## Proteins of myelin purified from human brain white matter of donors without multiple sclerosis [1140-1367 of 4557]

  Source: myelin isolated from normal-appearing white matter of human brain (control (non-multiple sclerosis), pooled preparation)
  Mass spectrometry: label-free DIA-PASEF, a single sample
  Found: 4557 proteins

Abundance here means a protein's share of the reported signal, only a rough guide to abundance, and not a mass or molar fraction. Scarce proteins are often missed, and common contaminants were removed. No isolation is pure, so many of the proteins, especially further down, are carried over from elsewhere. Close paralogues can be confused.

| rank | gene name | description | share (ppm) | usual location |
| --- | --- | --- | --- | --- |
| 1140 | DPYSL3 | Dihydropyrimidinase-related protein 3 | 150 | cytoplasm and cell projection |
| 1141 | MIF | Macrophage migration inhibitory factor | 150 | secreted and cytoplasm |
| 1142 | STRAP | Serine-threonine kinase receptor-associated protein | 150 | cytoplasm and nucleus |
| 1143 | SERINC1 | Serine incorporator 1 | 150 | endoplasmic reticulum |
| 1144 | USP25 | Ubiquitin carboxyl-terminal hydrolase 25 | 150 | cytoplasm and nucleus |
| 1145 | PSMC5 | 26S proteasome regulatory subunit 8 | 150 | cytoplasm and nucleus |
| 1146 | SBF1 | Myotubularin-related protein 5 | 150 | cytoplasm and perinuclear region |
| 1147 | AGPS | Alkyldihydroxyacetonephosphate synthase, peroxisomal | 150 | peroxisome |
| 1148 | RDH11 | Retinol dehydrogenase 11 | 150 | endoplasmic reticulum |
| 1149 | CARHSP1 | Calcium-regulated heat-stable protein 1 | 150 | cytoplasm and p-body |
| 1150 | MYO1E | Unconventional myosin-Ie | 140 | cytoplasm and cytoskeleton |
| 1151 | DCXR | L-xylulose reductase | 140 | membrane |
| 1152 | PCBP2 | Poly(rC)-binding protein 2 | 140 | nucleus and cytoplasm |
| 1153 | DEGS1 | Sphingolipid delta(4)-desaturase DES1 | 140 | mitochondrion and endoplasmic reticulum |
| 1154 | IARS2 | Isoleucine--tRNA ligase, mitochondrial | 140 | mitochondrion |
| 1155 | RAB23 | Ras-related protein Rab-23 | 140 | cell membrane and cytoplasm |
| 1156 | SLC24A2 | Sodium/potassium/calcium exchanger 2 | 140 | cell membrane |
| 1157 | BAG2 | BAG family molecular chaperone regulator 2 | 140 |  |
| 1158 | UBE2Q1 | Ubiquitin-conjugating enzyme E2 Q1 | 140 | nucleus and cell projection |
| 1159 | SYNGR2 | Synaptogyrin-2 | 140 | cytoplasmic vesicle membrane and cytoplasmic vesicle |
| 1160 | TAGLN3 | Transgelin-3 | 140 |  |
| 1161 | ANKIB1 | Ankyrin repeat and IBR domain-containing protein 1 | 140 |  |
| 1162 | DCLK2 | Serine/threonine-protein kinase DCLK2 | 140 | cytoplasm and cytoskeleton |
| 1163 | SLC25A22 | Mitochondrial glutamate carrier 1 | 140 | mitochondrion |
| 1164 | ACSL3 | Fatty acid CoA ligase Acsl3 | 140 | mitochondrion and peroxisome |
| 1165 | AKT1 | RAC-alpha serine/threonine-protein kinase | 140 | cytoplasm and nucleus |
| 1166 | RPL14 | Large ribosomal subunit protein eL14 | 140 | cytoplasm |
| 1167 | FKBP8 | Peptidyl-prolyl cis-trans isomerase FKBP8 | 140 | mitochondrion |
| 1168 | SRP14 | Signal recognition particle 14 kDa protein | 140 | cytoplasm |
| 1169 | IQSEC1 | IQ motif and SEC7 domain-containing protein 1 | 140 | cytoplasm and nucleus |
| 1170 | STK38 | Serine/threonine-protein kinase 38 | 140 | nucleus and cytoplasm |
| 1171 | HMGB1 | High mobility group protein B1 | 140 | nucleus and chromosome |
| 1172 | LARS2 | Leucine--tRNA ligase, mitochondrial | 140 | mitochondrion |
| 1173 | GFM2 | Ribosome-releasing factor 2, mitochondrial | 140 | mitochondrion |
| 1174 | EXOC6B | Exocyst complex component 6B | 140 |  |
| 1175 | PSMC4 | 26S proteasome regulatory subunit 6B | 140 | cytoplasm and nucleus |
| 1176 | EFHD1 | EF-hand domain-containing protein D1 | 140 | mitochondrion |
| 1177 | LGALS3BP | Galectin-3-binding protein | 140 | secreted and extracellular space |
| 1178 | DYNC1I2 | Cytoplasmic dynein 1 intermediate chain 2 | 140 | cytoplasm and cytoskeleton |
| 1179 | XPO1 | Exportin-1 | 140 | cytoplasm and nucleus |
| 1180 | CHN1 | N-chimaerin | 140 |  |
| 1181 | MCCC1 | Methylcrotonoyl-CoA carboxylase subunit alpha, mitochondrial | 140 | mitochondrion |
| 1182 | MYL6 | Myosin light polypeptide 6 | 140 |  |
| 1183 | PGLS | 6-phosphogluconolactonase | 140 | cytoplasm |
| 1184 | PDPR | Pyruvate dehydrogenase phosphatase regulatory subunit, mitochondrial | 140 | mitochondrion |
| 1185 | ACAA2 | 3-ketoacyl-CoA thiolase, mitochondrial | 140 | mitochondrion |
| 1186 | IPO9 | Importin-9 | 140 | cytoplasm and nucleus |
| 1187 | CCT5 | T-complex protein 1 subunit epsilon | 140 | cytoplasm and cytoskeleton |
| 1188 | PYGM | Glycogen phosphorylase, muscle form | 140 |  |
| 1189 | PPFIA3 | Liprin-alpha-3 | 140 | cytoplasm and cytoplasmic vesicle |
| 1190 | C17orf75 | Protein Njmu-R1 | 140 | Golgi and cytoplasmic vesicle |
| 1191 | FIS1 | Mitochondrial fission 1 protein | 140 | mitochondrion and peroxisome |
| 1192 | ALDH7A1 | Alpha-aminoadipic semialdehyde dehydrogenase | 140 | cytoplasm and cytosol |
| 1193 | EEF2 | Elongation factor 2 | 140 | cytoplasm and nucleus |
| 1194 | VAPB | Vesicle-associated membrane protein-associated protein B/C | 140 | endoplasmic reticulum |
| 1195 | USO1 | General vesicular transport factor p115 | 140 | cytoplasm and cytosol |
| 1196 | RALGAPB | Ral GTPase-activating protein subunit beta | 140 |  |
| 1197 | CD63 | CD63 antigen | 140 | cell membrane and lysosome |
| 1198 | OLA1 | Obg-like ATPase 1 | 140 | cytoplasm and nucleus |
| 1199 | VIM | Vimentin | 140 | cytoplasm and cytoskeleton |
| 1200 | UFL1 | E3 UFM1-protein ligase 1 | 140 | endoplasmic reticulum and cytoplasm |
| 1201 | ARPC5L | Actin-related protein 2/3 complex subunit 5-like protein | 140 | cytoplasm and cytoskeleton |
| 1202 | NAMPT | Nicotinamide phosphoribosyltransferase | 140 | nucleus and cytoplasm |
| 1203 | COPB1 | Coatomer subunit beta | 140 | cytoplasm and Golgi |
| 1204 | KIF5C | Kinesin heavy chain isoform 5C | 140 | cytoplasm and cytoskeleton |
| 1205 | VAC14 | Protein VAC14 homolog | 140 | endosome membrane and microsome membrane |
| 1206 | GPHN | Gephyrin | 140 | postsynaptic cell membrane and cell membrane |
| 1207 | GPS1 | COP9 signalosome complex subunit 1 | 140 | cytoplasm and nucleus |
| 1208 | RUVBL1 | RuvB-like 1 | 140 | nucleus and nucleoplasm |
| 1209 | RRAS2 | Ras-related protein R-Ras2 | 140 | cell membrane and Golgi |
| 1210 | RPL6 | Large ribosomal subunit protein eL6 | 140 | cytoplasm and cytosol |
| 1211 | LIMCH1 | LIM and calponin homology domains-containing protein 1 | 140 | cytoplasm and cytoskeleton |
| 1212 | FARSB | Phenylalanine--tRNA ligase beta subunit | 140 | cytoplasm |
| 1213 | CSK | Tyrosine-protein kinase CSK | 140 | cytoplasm and cell membrane |
| 1214 | APMAP | Adipocyte plasma membrane-associated protein | 140 | membrane |
| 1215 | MVD | Diphosphomevalonate decarboxylase | 140 | cytoplasm |
| 1216 | KLC1 | Kinesin light chain 1 | 140 | cell projection and growth cone |
| 1217 | PSMD3 | 26S proteasome non-ATPase regulatory subunit 3 | 140 |  |
| 1218 | AIP | AH receptor-interacting protein | 140 | cytoplasm |
| 1219 | DOCK10 | Dedicator of cytokinesis protein 10 | 140 | nucleus and cytoplasm |
| 1220 | LSM2 | U6 snRNA-associated Sm-like protein LSm2 | 140 | nucleus |
| 1221 | PSMD13 | 26S proteasome non-ATPase regulatory subunit 13 | 140 |  |
| 1222 | TXNL4A | Thioredoxin-like protein 4A | 140 | nucleus |
| 1223 | WARS1 | Tryptophan--tRNA ligase, cytoplasmic | 140 | cytoplasm |
| 1224 | ACSL6 | Long-chain-fatty-acid--CoA ligase 6 | 140 | mitochondrion and peroxisome |
| 1225 | EIF5 | Eukaryotic translation initiation factor 5 | 140 | cytoplasm |
| 1226 | MAPT | Microtubule-associated protein tau | 140 | cytoplasm and cytosol |
| 1227 | PSMA4 | Proteasome subunit alpha type-4 | 140 | cytoplasm and nucleus |
| 1228 | GAS7 | Growth arrest-specific protein 7 | 140 | cytoplasm |
| 1229 | RPL13A | Large ribosomal subunit protein uL13 | 140 | cytoplasm |
| 1230 | AGFG1 | Arf-GAP domain and FG repeat-containing protein 1 | 130 | nucleus and cytoplasmic vesicle |
| 1231 | PLD1 | Phospholipase D1 | 130 | cytoplasm and perinuclear region |
| 1232 | RO60 | RNA-binding protein RO60 | 130 | cytoplasm |
| 1233 | PSMB3 | Proteasome subunit beta type-3 | 130 | cytoplasm and nucleus |
| 1234 | TBCD | Tubulin-specific chaperone D | 130 | cell junction and tight junction |
| 1235 | CSTB | Cystatin-B | 130 | cytoplasm and nucleus |
| 1236 | CPT2 | Carnitine O-palmitoyltransferase 2, mitochondrial | 130 | mitochondrion |
| 1237 | PDE1B | Dual specificity calcium/calmodulin-dependent 3',5'-cyclic nucleotide phosphodiesterase 1B | 130 | cytoplasm and cytosol |
| 1238 | CDK18 | Cyclin-dependent kinase 18 | 130 |  |
| 1239 | PI4K2A | Phosphatidylinositol 4-kinase type 2-alpha | 130 | Golgi and membrane raft |
| 1240 | CC2D1B | Coiled-coil and C2 domain-containing protein 1B | 130 | nucleus |
| 1241 | EPDR1 | Mammalian ependymin-related protein 1 | 130 | lysosome and secreted |
| 1242 | RPS6 | Small ribosomal subunit protein eS6 | 130 | cytoplasm and nucleus |
| 1243 | ERMP1 | Endoplasmic reticulum metallopeptidase 1 | 130 | endoplasmic reticulum |
| 1244 | GPR37L1 | G-protein coupled receptor 37-like 1 | 130 | cell membrane and cell projection |
| 1245 | NF1 | Neurofibromin | 130 | nucleus and nucleolus |
| 1246 | ARMC10 | Armadillo repeat-containing protein 10 | 130 | endoplasmic reticulum and mitochondrion |
| 1247 | FNTA | Protein farnesyltransferase/geranylgeranyltransferase type-1 subunit alpha | 130 |  |
| 1248 | HIP1R | Huntingtin-interacting protein 1-related protein | 130 | cytoplasm and perinuclear region |
| 1249 | RPS2 | Small ribosomal subunit protein uS5 | 130 | cytoplasm and nucleus |
| 1250 | RPL7A | Large ribosomal subunit protein eL8 | 130 | cytoplasm |
| 1251 | RPS17 | Small ribosomal subunit protein eS17 | 130 | cytoplasm and nucleus |
| 1252 | EIF6 | Eukaryotic translation initiation factor 6 | 130 | cytoplasm and nucleus |
| 1253 | SARS2 | Serine--tRNA ligase, mitochondrial | 130 | mitochondrion |
| 1254 | GCLC | Glutamate--cysteine ligase catalytic subunit | 130 |  |
| 1255 | RUFY2 | RUN and FYVE domain-containing protein 2 | 130 | nucleus |
| 1256 | CHADL | Chondroadherin-like protein | 130 | secreted and extracellular space |
| 1257 | GFM1 | Elongation factor G, mitochondrial | 130 | mitochondrion |
| 1258 | IGHG3 | Immunoglobulin heavy constant gamma 3 | 130 | secreted and cell membrane |
| 1259 | BTBD8 | BTB/POZ domain-containing protein 8 | 130 | cell projection and axon |
| 1260 | SUGT1 | Protein SGT1 homolog | 130 | cytoplasm and nucleus |
| 1261 | COL1A2 | Collagen alpha-2(I) chain | 130 | secreted and extracellular space |
| 1262 | VCPKMT | Protein N-lysine methyltransferase METTL21D | 130 | cytoplasm |
| 1263 | TSFM | Elongation factor Ts, mitochondrial | 130 | mitochondrion |
| 1264 | C1QC | Complement C1q subcomponent subunit C | 130 | secreted and cell surface |
| 1265 | MAPK10 | Mitogen-activated protein kinase 10 | 130 | cytoplasm and membrane |
| 1266 | MYCBP2 | E3 ubiquitin-protein ligase MYCBP2 | 130 | nucleus and cell projection |
| 1267 | GAPVD1 | GTPase-activating protein and VPS9 domain-containing protein 1 | 130 | membrane and endosome |
| 1268 | NDE1 | Nuclear distribution protein nudE homolog 1 | 130 | cytoplasm and cytoskeleton |
| 1269 | BDH1 | D-beta-hydroxybutyrate dehydrogenase, mitochondrial | 130 | mitochondrion |
| 1270 | EPPK1 | Epiplakin | 130 | cytoplasm and cytoskeleton |
| 1271 | EHD2 | EH domain-containing protein 2 | 130 | cell membrane and membrane |
| 1272 | PIP5K1C | Phosphatidylinositol 4-phosphate 5-kinase type-1 gamma | 130 | cell membrane and endomembrane system |
| 1273 | TMX4 | Thioredoxin-related transmembrane protein 4 | 130 | nucleus and endoplasmic reticulum |
| 1274 | PCYOX1L | Prenylcysteine oxidase 1-like | 130 | secreted |
| 1275 | RAB22A | Ras-related protein Rab-22A | 130 | endosome membrane and cell membrane |
| 1276 | CHMP3 | Charged multivesicular body protein 3 | 130 | cytoplasm and cytosol |
| 1277 | STT3B | Dolichyl-diphosphooligosaccharide--protein glycosyltransferase subunit STT3B | 130 | endoplasmic reticulum |
| 1278 | RAP1B | Ras-related protein Rap-1b | 130 | cell membrane and cytoplasm |
| 1279 | WASF1 | Actin-binding protein WASF1 | 130 | cytoplasm and cytoskeleton |
| 1280 | CBL | E3 ubiquitin-protein ligase CBL | 130 | cytoplasm and cell membrane |
| 1281 | WHRN | Whirlin | 130 | cytoplasm and cell projection |
| 1282 | PGD | 6-phosphogluconate dehydrogenase, decarboxylating | 130 | cytoplasm |
| 1283 | CLSTN1 | Calsyntenin-1 | 130 | postsynaptic cell membrane and endoplasmic reticulum |
| 1284 | PPTC7 | Protein phosphatase PTC7 homolog | 130 | mitochondrion |
| 1285 | UBE2N | Ubiquitin-conjugating enzyme E2 N | 130 | nucleus and cytoplasm |
| 1286 | MTX2 | Metaxin-2 | 130 | mitochondrion |
| 1287 | MICOS10 | MICOS complex subunit MIC10 | 130 | mitochondrion |
| 1288 | CUL2 | Cullin-2 | 130 | nucleus |
| 1289 | HARS1 | Histidine--tRNA ligase, cytoplasmic | 130 | cytoplasm |
| 1290 | NDUFAF7 | Protein arginine methyltransferase NDUFAF7, mitochondrial | 130 | mitochondrion |
| 1291 | PARK7 | Parkinson disease protein 7 | 130 | cell membrane and cytoplasm |
| 1292 | NQO1 | NAD(P)H dehydrogenase [quinone] 1 | 130 | cytoplasm and cytosol |
| 1293 | RPL10A | Large ribosomal subunit protein uL1 | 130 | cytoplasm |
| 1294 | UAP1L1 | UDP-N-acetylhexosamine pyrophosphorylase-like protein 1 | 130 |  |
| 1295 | TPP1 | Tripeptidyl-peptidase 1 | 130 | lysosome and melanosome |
| 1296 | RAB1B | Ras-related protein Rab-1B | 130 | cytoplasm and membrane |
| 1297 | NEDD4L | E3 ubiquitin-protein ligase NEDD4-like | 130 | cytoplasm and Golgi |
| 1298 | RAP1GAP | Rap1 GTPase-activating protein 1 | 130 | Golgi |
| 1299 | EIF4A2 | Eukaryotic initiation factor 4A-II | 130 |  |
| 1300 | MAIP1 | m-AAA protease-interacting protein 1, mitochondrial | 130 | mitochondrion |
| 1301 | TBK1 | Serine/threonine-protein kinase TBK1 | 130 | cytoplasm |
| 1302 | ADD2 | Beta-adducin | 130 | cytoplasm and cytoskeleton |
| 1303 | CDC42EP1 | Cdc42 effector protein 1 | 130 | endomembrane system and cytoplasm |
| 1304 | PABPC4 | Polyadenylate-binding protein 4 | 130 | cytoplasm |
| 1305 | NEK7 | Serine/threonine-protein kinase Nek7 | 130 | nucleus and cytoplasm |
| 1306 | SARS1 | Serine--tRNA ligase, cytoplasmic | 130 | cytoplasm and nucleus |
| 1307 | TLN2 | Talin-2 | 130 | cytoplasm and cell junction |
| 1308 | AFDN | Afadin | 130 | cell junction and adherens junction |
| 1309 | AUH | Methylglutaconyl-CoA hydratase, mitochondrial | 130 | mitochondrion |
| 1310 | ATP6V1D | V-type proton ATPase subunit D | 130 | membrane and cytoplasmic vesicle |
| 1311 | COPS2 | COP9 signalosome complex subunit 2 | 130 | cytoplasm and nucleus |
| 1312 | BAG5 | BAG family molecular chaperone regulator 5 | 130 |  |
| 1313 | OTUD7A | OTU domain-containing protein 7A | 120 | cytoplasm and nucleus |
| 1314 | GOLGA7B | Golgin subfamily A member 7B | 120 | cell membrane and Golgi |
| 1315 | L1CAM | Neural cell adhesion molecule L1 | 120 | cell membrane and cell projection |
| 1316 | NIPSNAP2 | Protein NipSnap homolog 2 | 120 | mitochondrion |
| 1317 | TKFC | Triokinase/FMN cyclase | 120 |  |
| 1318 | ABHD10 | Palmitoyl-protein thioesterase ABHD10, mitochondrial | 120 | mitochondrion |
| 1319 | WASHC5 | WASH complex subunit 5 | 120 | cytoplasm and cytosol |
| 1320 | ATP11A | Phospholipid-transporting ATPase IH | 120 | cell membrane and early endosome |
| 1321 | CPPED1 | Serine/threonine-protein phosphatase CPPED1 | 120 | cytoplasm |
| 1322 | SNX9 | Sorting nexin-9 | 120 | cytoplasmic vesicle membrane and cell membrane |
| 1323 | GMFB | Glia maturation factor beta | 120 |  |
| 1324 | TMEM70 | Transmembrane protein 70, mitochondrial | 120 | mitochondrion |
| 1325 | EIF4G2 | Eukaryotic translation initiation factor 4 gamma 2 | 120 |  |
| 1326 | DBT | Lipoamide acyltransferase component of branched-chain alpha-keto acid dehydrogenase complex, mitochondrial | 120 | mitochondrion |
| 1327 | CLPTM1 | Putative lipid scramblase CLPTM1 | 120 | membrane |
| 1328 | SKIC2 | Superkiller complex protein 2 | 120 | nucleus and cytoplasm |
| 1329 | PIN1 | Peptidyl-prolyl cis-trans isomerase NIMA-interacting 1 | 120 | nucleus and cytoplasm |
| 1330 | PTPA | Serine/threonine-protein phosphatase 2A activator | 120 | cytoplasm and nucleus |
| 1331 | OTUD7B | OTU domain-containing protein 7B | 120 | cytoplasm and nucleus |
| 1332 | PIGT | GPI-anchor transamidase component PIGT | 120 | endoplasmic reticulum |
| 1333 | DYNLL1 | Dynein light chain 1, cytoplasmic | 120 | cytoplasm and cytoskeleton |
| 1334 | GALC | Galactocerebrosidase | 120 | lysosome |
| 1335 | AGPAT1 | 1-acyl-sn-glycerol-3-phosphate acyltransferase alpha | 120 | endoplasmic reticulum |
| 1336 | PSMA5 | Proteasome subunit alpha type-5 | 120 | cytoplasm and nucleus |
| 1337 | RBP1 | Retinol-binding protein 1 | 120 | cytoplasm and lipid droplet |
| 1338 | EPN1 | Epsin-1 | 120 | cytoplasm and cell membrane |
| 1339 | ADD3 | Gamma-adducin | 120 | cytoplasm and cytoskeleton |
| 1340 | NECTIN1 | Nectin-1 | 120 | cell membrane and cell junction |
| 1341 | FNBP1 | Formin-binding protein 1 | 120 | cytoplasm and cytoskeleton |
| 1342 | MTDH | Protein LYRIC | 120 | endoplasmic reticulum and nucleus |
| 1343 | COX7C | Cytochrome c oxidase subunit 7C, mitochondrial | 120 | mitochondrion |
| 1344 | ANAPC4 | Anaphase-promoting complex subunit 4 | 120 | nucleus |
| 1345 | FLNB | Filamin-B | 120 | cytoplasm and cell cortex |
| 1346 | PITPNM3 | Membrane-associated phosphatidylinositol transfer protein 3 | 120 | endomembrane system |
| 1347 | ALDH3A2 | Aldehyde dehydrogenase family 3 member A2 | 120 | microsome membrane and endoplasmic reticulum |
| 1348 | AGO3 | Protein argonaute-3 | 120 | cytoplasm and p-body |
| 1349 | LY6H | Lymphocyte antigen 6H | 120 | cell membrane |
| 1350 | ACTL6B | Actin-like protein 6B | 120 | nucleus |
| 1351 | COPS6 | COP9 signalosome complex subunit 6 | 120 | nucleus and cytoplasm |
| 1352 | NAGK | N-acetyl-D-glucosamine kinase | 120 |  |
| 1353 | CLCC1 | Chloride channel CLIC-like protein 1 | 120 | endoplasmic reticulum |
| 1354 | EEF1B2 | Elongation factor 1-beta | 120 |  |
| 1355 | NDRG4 | Protein NDRG4 | 120 | cytoplasm and cytosol |
| 1356 | OPTN | Optineurin | 120 | cytoplasm and perinuclear region |
| 1357 | USP9X | Ubiquitin carboxyl-terminal hydrolase 9X | 120 | cytoplasm and cytosol |
| 1358 | TNS1 | Tensin-1 | 120 | cell surface and cell junction |
| 1359 | PRKCSH | Glucosidase 2 subunit beta | 120 | endoplasmic reticulum |
| 1360 | KBTBD11 | Kelch repeat and BTB domain-containing protein 11 | 120 |  |
| 1361 | LARP1 | La-related protein 1 | 120 | cytoplasm and cytoplasmic granule |
| 1362 | ITCH | E3 ubiquitin-protein ligase Itchy homolog | 120 | cell membrane and cytoplasm |
| 1363 | GPR37 | Prosaposin receptor GPR37 | 120 | cell projection and dendrite |
| 1364 | ATG9A | Autophagy-related protein 9A | 120 | preautophagosomal structure membrane and cytoplasmic vesicle |
| 1365 | BTN3A3 | Butyrophilin subfamily 3 member A3 | 120 | cell membrane |
| 1366 | SH3BGRL3 | SH3 domain-binding glutamic acid-rich-like protein 3 | 120 | cytoplasm and cytosol |
| 1367 | MMS19 | MMS19 nucleotide excision repair protein homolog | 120 | nucleus and cytoplasm |